Pseudomonas aeruginosa nbdA (Cyclic di-GMP phosphodiesterase NbdA) [Q9HYT3]

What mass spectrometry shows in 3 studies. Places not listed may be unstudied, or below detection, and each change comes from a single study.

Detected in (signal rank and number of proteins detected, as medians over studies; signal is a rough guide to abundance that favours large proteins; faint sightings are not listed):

cultured cells  no. 2700 of 4100 (1 study)

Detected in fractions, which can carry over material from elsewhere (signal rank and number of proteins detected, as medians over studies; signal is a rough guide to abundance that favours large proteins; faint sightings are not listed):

cultured cells, membranes  no. 150 of 3600 (1 study)

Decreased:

Pseudomonas aeruginosa cultured in LB medium to early stationary phase; oxaborole-resistant mutant 5 vs wild type: 1.6-fold (n=4)
Pseudomonas aeruginosa cultured in LB medium to early stationary phase; oxaborole-resistant mutant 10 vs wild type: 2.8-fold (n=4)